== Daphnia magna Adipocyte plasma membrane-associated protein (APZ42_012083) ==

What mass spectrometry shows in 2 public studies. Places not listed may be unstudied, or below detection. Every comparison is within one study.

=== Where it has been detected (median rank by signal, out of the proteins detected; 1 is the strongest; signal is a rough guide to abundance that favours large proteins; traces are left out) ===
whole body  #410 of 4400 (1 study)
gut  #640 of 5000 (1 study)
whole organism  #570 of 2300 (1 study)